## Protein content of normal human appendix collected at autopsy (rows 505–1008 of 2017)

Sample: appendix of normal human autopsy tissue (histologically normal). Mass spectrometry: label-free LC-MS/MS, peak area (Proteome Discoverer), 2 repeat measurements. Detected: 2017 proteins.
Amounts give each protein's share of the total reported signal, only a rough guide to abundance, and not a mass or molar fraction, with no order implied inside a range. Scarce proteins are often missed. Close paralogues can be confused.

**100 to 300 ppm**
Gene	Protein
ACO2	Aconitate hydratase, mitochondrial
ANXA7	Annexin A7
APCS	Serum amyloid P-component
APOB	Apolipoprotein B-100
ATP1A2	Sodium/potassium-transporting ATPase subunit alpha-2
ATP2A2	Sarcoplasmic/endoplasmic reticulum calcium ATPase 2
ATP2A3	Sarcoplasmic/endoplasmic reticulum calcium ATPase 3
ATP5F1D	ATP synthase F(1) complex subunit delta, mitochondrial
BCAP31	B-cell receptor-associated protein 31
BST2	Bone marrow stromal antigen 2
C9	Complement component C9
CAMK2A	Calcium/calmodulin-dependent protein kinase type II subunit alpha
CAMK2B	Calcium/calmodulin-dependent protein kinase type II subunit beta
CANX	Calnexin
CD151	CD151 antigen
CDC42	Cell division control protein 42 homolog
CFL2	Cofilin-2
CKAP4	Cytoskeleton-associated protein 4
CLCA4	Calcium-activated chloride channel regulator 4
CLIC1	Chloride intracellular channel protein 1
COX6B1	Cytochrome c oxidase subunit 6B1
CRYAB	Alpha-crystallin B chain
DDAH2	Putative hydrolase DDAH2
DMD	Dystrophin
EML1	Echinoderm microtubule-associated protein-like 1
EPHX1	Epoxide hydrolase 1
ETFA	Electron transfer flavoprotein subunit alpha, mitochondrial
FBLN1	Fibulin-1
GATD3B	Glutamine amidotransferase-like class 1 domain-containing protein 3B, mitochondrial
GLUD1	Glutamate dehydrogenase 1, mitochondrial
HLA-A	HLA class I histocompatibility antigen, A alpha chain
HLA-C	HLA class I histocompatibility antigen, C alpha chain
HNRNPA0	Heterogeneous nuclear ribonucleoprotein A0
HNRNPA1	Heterogeneous nuclear ribonucleoprotein A1
HNRNPH2	Heterogeneous nuclear ribonucleoprotein H2
HNRNPM	Heterogeneous nuclear ribonucleoprotein M
HSP90AA5P	Putative heat shock protein HSP 90-alpha A5
HSP90AB3P	Putative heat shock protein HSP 90-beta-3
IGHV3-74	Immunoglobulin heavy variable 3-74
IGLV3-21	Immunoglobulin lambda variable 3-21
ILF2	Interleukin enhancer-binding factor 2
ILK	Scaffold protein ILK
KANK2	KN motif and ankyrin repeat domain-containing protein 2
KCTD12	BTB/POZ domain-containing protein KCTD12
KPNB1	Importin subunit beta-1
KRT18	Keratin, type I cytoskeletal 18
LCP1	Plastin-2
LMNB2	Lamin-B2
MACROH2A1	Core histone macro-H2A.1
MACROH2A2	Core histone macro-H2A.2
MAOB	Amine oxidase [flavin-containing] B
MVP	Major vault protein
NEDD8	Ubiquitin-like protein NEDD8
NEGR1	Neuronal growth regulator 1
NPEPPS	Puromycin-sensitive aminopeptidase
ORM2	Alpha-1-acid glycoprotein 2
PARVA	Alpha-parvin
PCYOX1	Prenylcysteine oxidase 1
PGM2	Phosphopentomutase
PHB1	Prohibitin 1
PLG	Plasminogen
PPP2R1A	Serine/threonine-protein phosphatase 2A 65 kDa regulatory subunit A alpha isoform
PSMA7	Proteasome subunit alpha type-7
PSMA8	Proteasome subunit alpha-type 8
PSMC3	26S proteasome regulatory subunit 6A
PYGL	Glycogen phosphorylase, liver form
RAB1A	Ras-related protein Rab-1A
RAB1B	Ras-related protein Rab-1B
RAB3A	Ras-related protein Rab-3A
RAB3D	Ras-related protein Rab-3D
RAB8B	Ras-related protein Rab-8B
RHOG	Rho-related GTP-binding protein RhoG
RPL10A	Large ribosomal subunit protein uL1
RPL30	Large ribosomal subunit protein eL30
RPS12	Small ribosomal subunit protein eS12
RPS13	Small ribosomal subunit protein uS15
RPS19	Small ribosomal subunit protein eS19
RPS3A	Small ribosomal subunit protein eS1
RRAS2	Ras-related protein R-Ras2
SEPTIN11	Septin-11
SEPTIN7	Septin-7
SFN	14-3-3 protein sigma
SPTBN1	Spectrin beta chain, non-erythrocytic 1
SPTBN4	Spectrin beta chain, non-erythrocytic 4
SSR1	Translocon-associated protein subunit alpha
SYNE1	Nesprin-1
TES	Testin
TNS2	Tensin-2
TSPO	Translocator protein
UBE2L3	Ubiquitin-conjugating enzyme E2 L3
UQCRC2	Cytochrome b-c1 complex subunit 2, mitochondrial
USP5	Ubiquitin carboxyl-terminal hydrolase 5
XPNPEP3	Xaa-Pro aminopeptidase 3

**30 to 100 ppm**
Gene name	Name
ACO1	Cytoplasmic aconitate hydratase
ACTR1A	Alpha-centractin
ACTR1B	Beta-centractin
ACTR2	Actin-related protein 2
ADD1	Alpha-adducin
ADH6	Alcohol dehydrogenase 6
AFM	Afamin
AGR2	Anterior gradient protein 2 homolog
AGT	Angiotensinogen
AHCY	Adenosylhomocysteinase
AK1	Adenylate kinase isoenzyme 1
AKAP12	A-kinase anchor protein 12
AKR1A1	Aldo-keto reductase family 1 member A1
AKR7A2	Aflatoxin B1 aldehyde reductase member 2
AKR7A3	Aldo-keto reductase family 7 member A3
ALAD	Delta-aminolevulinic acid dehydratase
ALDH9A1	4-trimethylaminobutyraldehyde dehydrogenase
ANKRD29	Ankyrin repeat domain-containing protein 29
ANPEP	Aminopeptidase N
AP2A1	AP-2 complex subunit alpha-1
AP2A2	AP-2 complex subunit alpha-2
AP2B1	AP-2 complex subunit beta
APEX1	DNA repair nuclease/redox regulator APEX1
APMAP	Adipocyte plasma membrane-associated protein
APOA2	Apolipoprotein A-II
APOD	Apolipoprotein D
ARF3	ADP-ribosylation factor 3
ARF4	ADP-ribosylation factor 4
ARF5	ADP-ribosylation factor 5
ARL1	ADP-ribosylation factor-like protein 1
ARL6IP5	PRA1 family protein 3
ARPC2	Actin-related protein 2/3 complex subunit 2
ARPC5L	Actin-related protein 2/3 complex subunit 5-like protein
ATIC	Bifunctional purine biosynthesis protein ATIC
ATL3	Atlastin-3
ATP12A	Potassium-transporting ATPase alpha chain 2
ATP5F1C	ATP synthase F(1) complex subunit gamma, mitochondrial
ATP5MG	ATP synthase F(0) complex subunit g, mitochondrial
BLVRA	Biliverdin reductase A
BSG	Basigin
C1QC	Complement C1q subcomponent subunit C
C4BPA	C4b-binding protein alpha chain
CACYBP	Calcyclin-binding protein
CAMK2D	Calcium/calmodulin-dependent protein kinase type II subunit delta
CAND1	Cullin-associated NEDD8-dissociated protein 1
CAP2	Adenylyl cyclase-associated protein 2
CAPG	Macrophage-capping protein
CAPZB	F-actin-capping protein subunit beta
CAT	Catalase
CAVIN2	Caveolae-associated protein 2
CCT2	T-complex protein 1 subunit beta
CCT3	T-complex protein 1 subunit gamma
CCT5	T-complex protein 1 subunit epsilon
CCT6A	T-complex protein 1 subunit zeta
CCT7	T-complex protein 1 subunit eta
CCT8	T-complex protein 1 subunit theta
CD14	Monocyte differentiation antigen CD14
CD47	Leukocyte surface antigen CD47
CD55	Complement decay-accelerating factor
CD59	CD59 glycoprotein
CDH1	Cadherin-1
CELA3B	Chymotrypsin-like elastase family member 3B
CFB	Complement factor B
CLC	Galectin-10
CLPTM1L	Lipid scramblase CLPTM1L
CMBL	Carboxymethylenebutenolidase homolog
CNDP2	Cytosolic non-specific dipeptidase
CNN2	Calponin-2
CNN3	Calponin-3
COPB2	Coatomer subunit beta'
COPG1	Coatomer subunit gamma-1
CORO1B	Coronin-1B
COTL1	Coactosin-like protein
COX5B	Cytochrome c oxidase subunit 5B, mitochondrial
COX6C	Cytochrome c oxidase subunit 6C
COX7A2	Cytochrome c oxidase subunit 7A2, mitochondrial
COX7C	Cytochrome c oxidase subunit 7C, mitochondrial
CPA1	Carboxypeptidase A1
CPB1	Carboxypeptidase B
CPNE3	Copine-3
CRIP2	Cysteine-rich protein 2
CS	Citrate synthase, mitochondrial
CYB5A	Cytochrome b5
CYB5B	Cytochrome b5 type B
CYC1	Cytochrome c1, heme protein, mitochondrial
DAD1	Dolichyl-diphosphooligosaccharide--protein glycosyltransferase subunit DAD1
DARS1	Aspartate--tRNA ligase, cytoplasmic
DDT	D-dopachrome decarboxylase
DDX17	Probable ATP-dependent RNA helicase DDX17
DDX39A	ATP-dependent RNA helicase DDX39A
DDX39B	Spliceosome RNA helicase DDX39B
DDX3X	ATP-dependent RNA helicase DDX3X
DDX5	Probable ATP-dependent RNA helicase DDX5
DEFA5	Defensin alpha 5
DHX15	ATP-dependent RNA helicase DHX15
DHX9	ATP-dependent RNA helicase A
DLAT	Dihydrolipoyllysine-residue acetyltransferase component of pyruvate dehydrogenase complex, mitochondrial
DMBT1	Scavenger receptor cysteine-rich domain-containing protein DMBT1
DOCK10	Dedicator of cytokinesis protein 10
DRG1	Developmentally-regulated GTP-binding protein 1
DUSP3	Dual specificity protein phosphatase 3
DYNC1H1	Cytoplasmic dynein 1 heavy chain 1
DYSF	Dysferlin
ECH1	Delta(3,5)-Delta(2,4)-dienoyl-CoA isomerase, mitochondrial
ECHS1	Enoyl-CoA hydratase, mitochondrial
ECI1	Enoyl-CoA delta isomerase 1, mitochondrial
EEF1D	Elongation factor 1-delta
EEF1G	Elongation factor 1-gamma
EHD1	EH domain-containing protein 1
EIF2S3	Eukaryotic translation initiation factor 2 subunit 3
EIF3B	Eukaryotic translation initiation factor 3 subunit B
EIF4A1	Eukaryotic initiation factor 4A-I
EIF4A2	Eukaryotic initiation factor 4A-II
EIF4A3	Eukaryotic initiation factor 4A-III
EIF5A	Eukaryotic translation initiation factor 5A-1
EIF6	Eukaryotic translation initiation factor 6
EML2	Echinoderm microtubule-associated protein-like 2
EPPK1	Epiplakin
ERAP1	Endoplasmic reticulum aminopeptidase 1
ERAP2	Endoplasmic reticulum aminopeptidase 2
ERC1	ELKS/Rab6-interacting/CAST family member 1
ERLIN1	Erlin-1
ERLIN2	Erlin-2
ERP29	Endoplasmic reticulum resident protein 29
ESYT1	Extended synaptotagmin-1
ETF1	Eukaryotic peptide chain release factor subunit 1
ETFDH	Electron transfer flavoprotein-ubiquinone oxidoreductase, mitochondrial
F2	Prothrombin
FABP5	Fatty acid-binding protein 5
FARP1	FERM, ARHGEF and pleckstrin domain-containing protein 1
FBLN2	Fibulin-2
FHL2	Four and a half LIM domains protein 2
FLOT2	Flotillin-2
G6PD	Glucose-6-phosphate 1-dehydrogenase
GALM	Galactose mutarotase
GBP1	Guanylate-binding protein 1
GBP2	Guanylate-binding protein 2
GDI1	Rab GDP dissociation inhibitor alpha
GLIPR2	Golgi-associated plant pathogenesis-related protein 1
GLO1	Lactoylglutathione lyase
GLOD4	Glyoxalase domain-containing protein 4
GLUD2	Glutamate dehydrogenase 2, mitochondrial
GNA11	Guanine nucleotide-binding protein subunit alpha-11
GNPDA1	Glucosamine-6-phosphate deaminase 1
GNPDA2	Glucosamine-6-phosphate deaminase 2
GOT1	Aspartate aminotransferase, cytoplasmic
GPX4	Phospholipid hydroperoxide glutathione peroxidase GPX4
GRHPR	Glyoxylate reductase/hydroxypyruvate reductase
GSR	Glutathione reductase, mitochondrial
GSTM1	Glutathione S-transferase Mu 1
GSTM2	Glutathione S-transferase Mu 2
GSTM4	Glutathione S-transferase Mu 4
GSTM5	Glutathione S-transferase Mu 5
GSTO1	Glutathione S-transferase omega-1
HACD3	Very-long-chain (3R)-3-hydroxyacyl-CoA dehydratase 3
HDLBP	Vigilin
HK1	Hexokinase-1
HLA-DPB1	HLA class II histocompatibility antigen, DP beta 1 chain
HLA-DRB1	HLA class II histocompatibility antigen, DRB1 beta chain
HMGB2	High mobility group protein B2
HMGCL	Hydroxymethylglutaryl-CoA lyase, mitochondrial
HNRNPAB	Heterogeneous nuclear ribonucleoprotein A/B
HNRNPD	Heterogeneous nuclear ribonucleoprotein D0
HNRNPDL	Heterogeneous nuclear ribonucleoprotein D-like
HNRNPR	Heterogeneous nuclear ribonucleoprotein R
HNRNPU	Heterogeneous nuclear ribonucleoprotein U
HPCA	Neuron-specific calcium-binding protein hippocalcin
HPCAL1	Hippocalcin-like protein 1
HPRT1	Hypoxanthine-guanine phosphoribosyltransferase
HRG	Histidine-rich glycoprotein
HSPA12A	Heat shock 70 kDa protein 12A
HSPA9	Stress-70 protein, mitochondrial
HYI	Putative hydroxypyruvate isomerase
IDH1	Isocitrate dehydrogenase [NADP] cytoplasmic
IFI16	Gamma-interferon-inducible protein 16
IGHV1-18	Immunoglobulin heavy variable 1-18
IGHV1-2	Immunoglobulin heavy variable 1-2
IGHV1-3	Immunoglobulin heavy variable 1-3
IGHV3-30	Immunoglobulin heavy variable 3-30
IMPDH2	Inosine-5'-monophosphate dehydrogenase 2
ITGA3	Integrin alpha-3
ITGAV	Integrin alpha-V
ITIH1	Inter-alpha-trypsin inhibitor heavy chain H1
ITIH2	Inter-alpha-trypsin inhibitor heavy chain H2
ITIH4	Inter-alpha-trypsin inhibitor heavy chain H4
KCTD16	BTB/POZ domain-containing protein KCTD16
KHSRP	Far upstream element-binding protein 2
KIF5A	Kinesin heavy chain isoform 5A
KIF5B	Kinesin-1 heavy chain
KIF5C	Kinesin heavy chain isoform 5C
KPNA1	Importin subunit alpha-5
KPNA6	Importin subunit alpha-7
LAMP1	Lysosome-associated membrane glycoprotein 1
LANCL1	Glutathione S-transferase LANCL1
LAP3	Cytosol aminopeptidase
LBP	Lipopolysaccharide-binding protein
LGALS3BP	Galectin-3-binding protein
LIMS2	LIM and senescent cell antigen-like-containing domain protein 2
LRP1	Prolow-density lipoprotein receptor-related protein 1
LTA4H	Leukotriene A-4 hydrolase
LYZ	Lysozyme C
M6PR	Cation-dependent mannose-6-phosphate receptor
MAOA	Amine oxidase [flavin-containing] A
MAP3K20	Mitogen-activated protein kinase kinase kinase 20
MAP4	Microtubule-associated protein 4
MAPRE1	Microtubule-associated protein RP/EB family member 1
MFAP2	Microfibrillar-associated protein 2
MFAP5	Microfibrillar-associated protein 5
MGST2	Microsomal glutathione S-transferase 2
MGST3	Glutathione S-transferase 3, mitochondrial
MLEC	Malectin
MOGS	Mannosyl-oligosaccharide glucosidase
MPO	Myeloperoxidase
MRGPRF	Mas-related G-protein coupled receptor member F
MTCH2	Mitochondrial carrier homolog 2
MUC2	Mucin-2
MYOF	Myoferlin
NACA	Nascent polypeptide-associated complex subunit alpha, muscle-specific form
NAGK	N-acetyl-D-glucosamine kinase
NAPA	Alpha-soluble NSF attachment protein
NAXE	NAD(P)H-hydrate epimerase
NCALD	Neurocalcin-delta
NCL	Nucleolin
NDUFA10	NADH dehydrogenase [ubiquinone] 1 alpha subcomplex subunit 10, mitochondrial
NDUFA5	NADH dehydrogenase [ubiquinone] 1 alpha subcomplex subunit 5
NDUFA9	NADH dehydrogenase [ubiquinone] 1 alpha subcomplex subunit 9, mitochondrial
NDUFS1	NADH-ubiquinone oxidoreductase 75 kDa subunit, mitochondrial
NDUFV2	NADH dehydrogenase [ubiquinone] flavoprotein 2, mitochondrial
NONO	Non-POU domain-containing octamer-binding protein
NPM1	Nucleophosmin
NPTN	Neuroplastin
NUMA1	Nuclear mitotic apparatus protein 1
OGDH	2-oxoglutarate dehydrogenase complex component E1
OGDHL	2-oxoglutarate dehydrogenase-like, mitochondrial
OXSR1	Serine/threonine-protein kinase OSR1
PCMT1	Protein-L-isoaspartate(D-aspartate) O-methyltransferase
PDCD6	Programmed cell death protein 6
PDCD6IP	Programmed cell death 6-interacting protein
PDHA1	Pyruvate dehydrogenase E1 component subunit alpha, somatic form, mitochondrial
PDHB	Pyruvate dehydrogenase E1 component subunit beta, mitochondrial
PDLIM4	PDZ and LIM domain protein 4
PDLIM5	PDZ and LIM domain protein 5
PDXK	Pyridoxal kinase
PFDN2	Prefoldin subunit 2
PFKL	ATP-dependent 6-phosphofructokinase, liver type
PFKP	ATP-dependent 6-phosphofructokinase, platelet type
PGM1	Phosphoglucomutase-1
PICALM	Phosphatidylinositol-binding clathrin assembly protein
PLIN4	Perilipin-4
PLS1	Plastin-1
PLS3	Plastin-3
POFUT1	GDP-fucose protein O-fucosyltransferase 1
PPA2	Inorganic pyrophosphatase 2, mitochondrial
PPL	Periplakin
PPP1R12B	Protein phosphatase 1 regulatory subunit 12B
PPP2R5C	Serine/threonine-protein phosphatase 2A 56 kDa regulatory subunit gamma isoform
PPP2R5D	Serine/threonine-protein phosphatase 2A 56 kDa regulatory subunit delta isoform
PRDX5	Peroxiredoxin-5, mitochondrial
PRKACA	cAMP-dependent protein kinase catalytic subunit alpha
PRKACB	cAMP-dependent protein kinase catalytic subunit beta
PRKAR1A	cAMP-dependent protein kinase type I-alpha regulatory subunit
PRKCA	Protein kinase C alpha type
PRKCB	Protein kinase C beta type
PRKCG	Protein kinase C gamma type
PRKCSH	Glucosidase 2 subunit beta
PRKDC	DNA-dependent protein kinase catalytic subunit
PRKG1	cGMP-dependent protein kinase 1
PSAP	Prosaposin
PSMA1	Proteasome subunit alpha type-1
PSMA2	Proteasome subunit alpha type-2
PSMA3	Proteasome subunit alpha type-3
PSMA5	Proteasome subunit alpha type-5
PSMA6	Proteasome subunit alpha type-6
PSMB10	Proteasome subunit beta type-10
PSMB3	Proteasome subunit beta type-3
PSMB8	Proteasome subunit beta type-8
PSMD12	26S proteasome non-ATPase regulatory subunit 12
PSMD6	26S proteasome non-ATPase regulatory subunit 6
PSME1	Proteasome activator complex subunit 1
PSME2	Proteasome activator complex subunit 2
PSPC1	Paraspeckle component 1
PTBP1	Polypyrimidine tract-binding protein 1
PTGFRN	Prostaglandin F2 receptor negative regulator
PTGS1	Prostaglandin G/H synthase 1
PTPA	Serine/threonine-protein phosphatase 2A activator
PURA	Transcriptional activator protein Pur-alpha
RAB11B	Ras-related protein Rab-11B
RAB13	Ras-related protein Rab-13
RAB14	Ras-related protein Rab-14
RAB23	Ras-related protein Rab-23
RAB7A	Ras-related protein Rab-7a
RAD23A	UV excision repair protein RAD23 homolog A
RBP2	Retinol-binding protein 2
RBP4	Retinol-binding protein 4
RCN1	Reticulocalbin-1
REG1A	Lithostathine-1-alpha
RELA	Transcription factor p65
RHOB	Rho-related GTP-binding protein RhoB
RNPEP	Aminopeptidase B
RPL13	Large ribosomal subunit protein eL13
RPL14	Large ribosomal subunit protein eL14
RPL18	Large ribosomal subunit protein eL18
RPL18A	Large ribosomal subunit protein eL20
RPL22	Large ribosomal subunit protein eL22
RPL23	Large ribosomal subunit protein uL14
RPL23A	Large ribosomal subunit protein uL23
RPL24	Large ribosomal subunit protein eL24
RPL27A	Large ribosomal subunit protein uL15
RPL35	Large ribosomal subunit protein uL29
RPL4	Large ribosomal subunit protein uL4
RPL5	Large ribosomal subunit protein uL18
RPL6	Large ribosomal subunit protein eL6
RPL7	Large ribosomal subunit protein uL30
RPS10	Small ribosomal subunit protein eS10
RPS15A	Small ribosomal subunit protein uS8
RPS16	Small ribosomal subunit protein uS9
RPS18	Small ribosomal subunit protein uS13
RPS2	Small ribosomal subunit protein uS5
RPS24	Small ribosomal subunit protein eS24
RPS4X	Small ribosomal subunit protein eS4, X isoform
RPS6	Small ribosomal subunit protein eS6
RPS8	Small ribosomal subunit protein eS8
RPS9	Small ribosomal subunit protein uS4
RTN4	Reticulon-4
S100A4	Protein S100-A4
S100A9	Protein S100-A9
SACM1L	Phosphatidylinositol-3-phosphatase SAC1
SAMHD1	Deoxynucleoside triphosphate triphosphohydrolase SAMHD1
SAMM50	Sorting and assembly machinery component 50 homolog
SCFD1	Sec1 family domain-containing protein 1
SDHA	Succinate dehydrogenase [ubiquinone] flavoprotein subunit, mitochondrial
SDHB	Succinate dehydrogenase [ubiquinone] iron-sulfur subunit, mitochondrial
SEC23A	Protein transport protein Sec23A
SEC23B	Protein transport protein Sec23B
SEPTIN10	Septin-10
SEPTIN9	Septin-9
SERPINA3	Alpha-1-antichymotrypsin
SERPIND1	Heparin cofactor 2
SERPINF2	Alpha-2-antiplasmin
SERPING1	Plasma protease C1 inhibitor
SERPINH1	Serpin H1
SFPQ	Splicing factor, proline- and glutamine-rich
SGCD	Delta-sarcoglycan
SKP1	S-phase kinase-associated protein 1
SLC25A11	Mitochondrial 2-oxoglutarate/malate carrier protein
SLC25A12	Electrogenic aspartate/glutamate antiporter SLC25A12, mitochondrial
SLC25A13	Electrogenic aspartate/glutamate antiporter SLC25A13, mitochondrial
SLC3A2	Amino acid transporter heavy chain SLC3A2
SLC44A2	Choline transporter-like protein 2
SNAP91	Clathrin coat assembly protein AP180
SNRPB	Small nuclear ribonucleoprotein-associated proteins B and B'
SNTB2	Beta-2-syntrophin
SNU13	NHP2-like protein 1
SOD2	Superoxide dismutase [Mn], mitochondrial
SORBS1	Sorbin and SH3 domain-containing protein 1
SORBS2	Sorbin and SH3 domain-containing protein 2
SPAG9	C-Jun-amino-terminal kinase-interacting protein 4
SPCS3	Signal peptidase complex subunit 3
SRI	Sorcin
SSH3	Protein phosphatase Slingshot homolog 3
SSR4	Translocon-associated protein subunit delta
ST13	Hsc70-interacting protein
STAT1	Signal transducer and activator of transcription 1-alpha/beta
STAT3	Signal transducer and activator of transcription 3
STIP1	Stress-induced-phosphoprotein 1
STRAP	Serine-threonine kinase receptor-associated protein
STT3A	Dolichyl-diphosphooligosaccharide--protein glycosyltransferase subunit STT3A
SUCLA2	Succinate--CoA ligase [ADP-forming] subunit beta, mitochondrial
SUCLG2	Succinate--CoA ligase [GDP-forming] subunit beta, mitochondrial
SUSD2	Sushi domain-containing protein 2
SVIL	Supervillin
SYNCRIP	Heterogeneous nuclear ribonucleoprotein Q
SYNGR2	Synaptogyrin-2
TAGLN3	Transgelin-3
TARDBP	TAR DNA-binding protein 43
TCP1	T-complex protein 1 subunit alpha
THY1	Thy-1 membrane glycoprotein
TINAGL1	Tubulointerstitial nephritis antigen-like
TMED7	Transmembrane emp24 domain-containing protein 7
TMED9	Transmembrane emp24 domain-containing protein 9
TMSB4X	Thymosin beta-4
TNPO2	Transportin-2
TNS3	Tensin-3
TPD52	Tumor protein D52
TPD52L2	Tumor protein D54
TPT1	Translationally-controlled tumor protein
TUBAL3	Tubulin alpha chain-like 3
TWF2	Twinfilin-2
TXNDC17	Thioredoxin domain-containing protein 17
TXNL1	Thioredoxin-like protein 1
TXNRD1	Thioredoxin reductase 1, cytoplasmic
UBA3	NEDD8-activating enzyme E1 catalytic subunit
UBE2D2	Ubiquitin-conjugating enzyme E2 D2
UBE2D3	Ubiquitin-conjugating enzyme E2 D3
UBE2V1	Ubiquitin-conjugating enzyme E2 variant 1
UBE2V2	Ubiquitin-conjugating enzyme E2 variant 2
UGDH	UDP-glucose 6-dehydrogenase
UGGT1	UDP-glucose:glycoprotein glucosyltransferase 1
UGP2	UTP--glucose-1-phosphate uridylyltransferase
UGT2B15	UDP-glucuronosyltransferase 2B15
UPF1	Regulator of nonsense transcripts 1
UQCR10	Cytochrome b-c1 complex subunit 9
UQCRFS1	Cytochrome b-c1 complex subunit Rieske, mitochondrial
UQCRFS1P1	Putative cytochrome b-c1 complex subunit Rieske-like protein 1
VAT1	Synaptic vesicle membrane protein VAT-1 homolog
VPS29	Vacuolar protein sorting-associated protein 29
VWA1	von Willebrand factor A domain-containing protein 1
XPO1	Exportin-1
XRCC5	X-ray repair cross-complementing protein 5
XRCC6	X-ray repair cross-complementing protein 6
ZYX	Zyxin